**Macaca fascicularis AKAP12 (A-kinase anchoring protein 12)**

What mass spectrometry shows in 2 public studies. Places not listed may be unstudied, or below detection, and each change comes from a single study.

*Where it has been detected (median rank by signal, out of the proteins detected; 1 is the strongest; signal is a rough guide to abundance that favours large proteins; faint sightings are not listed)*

* spinal cord [no. 220 of 5200 (1 study)]
* cerebral cortex [no. 240 of 5300 (1 study)]

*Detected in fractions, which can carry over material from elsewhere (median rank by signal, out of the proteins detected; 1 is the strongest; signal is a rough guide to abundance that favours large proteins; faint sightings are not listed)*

* cerebral cortex, synaptosomes [no. 400 of 7900 (1 study)]